Title: betA2 (Choline dehydrogenase, a flavoprotein) in Cupriavidus metallidurans [Q1LHI3]

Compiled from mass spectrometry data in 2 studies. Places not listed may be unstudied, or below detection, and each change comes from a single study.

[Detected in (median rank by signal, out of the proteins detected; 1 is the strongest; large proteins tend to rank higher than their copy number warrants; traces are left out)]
- cultured cells — #860 of 1900 (2 studies, 670 to 1100)

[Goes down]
- Cupriavidus metallidurans CH34 cells in mineral water | copper (24 h) vs untreated | 5x (n=3)
- Cupriavidus metallidurans CH34 cells in mineral water | copper ions (2 days) vs untreated | 2.6x (n=3)
- Cupriavidus metallidurans CH34 cells in mineral water | copper ions (3 days) vs untreated | 2.3x (n=3)
- Cupriavidus metallidurans CH34 cells in mineral water | copper ions (4 days) vs untreated | 2.9x (n=3)